psaC (Photosystem I iron-sulfur center), Arabidopsis thaliana

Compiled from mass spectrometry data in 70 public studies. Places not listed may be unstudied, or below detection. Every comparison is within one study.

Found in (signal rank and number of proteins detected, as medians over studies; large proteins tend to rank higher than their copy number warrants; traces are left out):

• shoot: no. 84 of 4100 (6 studies, 40 to 2600)
• leaf: no. 70 of 2600 (14 studies, middle half 39 to 120)
• rosette: no. 88 of 2500 (5 studies, 4 to 1200)
• seedling: no. 180 of 3500 (18 studies, middle half 120 to 520)
• leaf epidermis (Arabidopsis thaliana with Fusarium graminearum): no. 230 of 3600 (1 study)
• leaf epidermis: no. 260 of 3700 (1 study)
• whole plant: no. 300 of 4600 (5 studies, 76 to 1200)
• mature pollen: no. 490 of 3700 (1 study)
• seedling (Arabidopsis thaliana with Actinacidiphila cocklensis): no. 500 of 2400 (1 study)
• seedling (Arabidopsis thaliana with Actinacidiphila bryophytorum): no. 560 of 2400 (1 study)
• dry seed: no. 740 of 2800 (1 study)
• phyllosphere (Methylobacterium extorquens with Arabidopsis thaliana): no. 1100 of 2200 (1 study)
• root: no. 1700 of 3900 (2 studies, 600 to 2700)
• seed: no. 2300 of 4600 (2 studies, 920 to 3800)
• cell suspension culture: no. 3200 of 4800 (1 study)

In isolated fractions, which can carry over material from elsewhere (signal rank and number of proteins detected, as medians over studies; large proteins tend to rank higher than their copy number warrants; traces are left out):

• chloroplasts: no. 33 of 2000 (2 studies, 28 to 38)
• leaf, thylakoid membranes: no. 25 of 1100 (3 studies, 17 to 85)
• shoot, thylakoids: no. 43 of 2600 (1 study)
• leaf, soluble fraction: no. 100 of 2000 (2 studies, 34 to 170)
• thylakoid, grana: no. 36 of 240 (1 study)
• thylakoid, stroma lamellae: no. 58 of 410 (1 study)
• leaf, chloroplasts: no. 140 of 1400 (1 study)
• leaf, thylakoid BN-PAGE band 3: no. 82 of 380 (1 study)
• leaf, membranes: no. 230 of 2000 (2 studies, 120 to 330)
• root, plasma membrane: no. 540 of 4800 (1 study)
• hypocotyl, cytosol: no. 340 of 1700 (1 study)
• leaf, cell wall: no. 400 of 2300 (1 study)
• seed, polysomes: no. 1100 of 5300 (1 study)

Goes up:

• dry seeds of Arabidopsis thaliana; YFP-AFP2 overexpression vs Col-0 wild type: 4.6x (n=3)
• dry seeds of Arabidopsis thaliana; YFP-AFP2 overexpression vs dwa1 dwa2 double mutant, both in dwa1 dwa2 background: 5.9x (n=3)
• seeds of Arabidopsis thaliana Col-0; 72 h vs 48 h after imbibition: 9.8x (n=3)
• 8-day-old dark-grown seedlings of Arabidopsis thaliana; lon1-1 mutant vs wild type Col-0: 1.7x (n=3)
• Arabidopsis thaliana cell suspension cultures; light-grown vs dark-grown: 5.9x (n=4)

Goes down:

• rosette leaves of hydroponically grown Arabidopsis thaliana Col-0 plants; iron deficiency vs control: 3.2x (n=4)
• rosette leaves of hydroponically grown Arabidopsis thaliana Col-0 plants; simultaneous copper and iron deficiency vs control: 2.7x (n=4)
• leaves of 28-day-old Arabidopsis thaliana plants; pNHP1 line vs wild type: 1.8x (n=3)
• leaves of 28-day-old Arabidopsis thaliana plants; pNHP2 line vs wild type: 1.6x (n=3)
• seeds of Arabidopsis thaliana accession Cvi-0; imbibed (48 h) vs after-ripened seeds, monosomal fraction: quantified only in Cvi AR mono (n=3)
• seedlings of Arabidopsis thaliana Col-0; clpc1 mutant vs wild type: 1.5x (n=3)
• seedlings of Arabidopsis thaliana Col-0; gun1-101 clpc1 double mutant (20 days) vs wild type (11 days): 6.7x (n=3)
• 3-day-old Arabidopsis thaliana seedlings; bpg2-2 mutant vs wild type: 7x (n=3)
• 3-day-old Arabidopsis thaliana seedlings; heterozygous uS10c deletion vs wild type: 2.1x (n=3)
• 3-day-old Arabidopsis thaliana seedlings; bpg2 mutant with heterozygous uS10c deletion vs wild type: 25x (n=3)
• seedlings of Arabidopsis thaliana bes1-D mutant; 150 mM NaCl for 2 days vs untreated, in bes1-D: 8.7x (n=3)
• 6-day-old Arabidopsis thaliana gun1-102 mutant seedlings; lincomycin vs untreated, in gun1-102 mutant: quantified only in gun1 control (n=3)
• whole Arabidopsis thaliana plants; var1-1 mutant vs wild type, under cold stress at 12 °C: 73x (n=3)
• shoots of 14-day-old Arabidopsis thaliana seedlings grown on MS Gelzan plates; proUBQ10::sfGFP-MfnG (OMY-producing) vs wild type: 2.7x (n=3)
• Arabidopsis thaliana Col-0 plants; carbon starvation vs control with carbon: 1.9x (n=4)
• Arabidopsis thaliana Col-0 plants; nitrogen starvation vs control with nitrogen: 1.5x (n=4)
• Arabidopsis thaliana plants; carbon starvation vs control with carbon, in atg5 knockout: 2.5x (n=4)
• Arabidopsis thaliana plants; nitrogen starvation vs control with nitrogen, in atg5 knockout: 1.7x (n=4); this study has 2 more such comparisons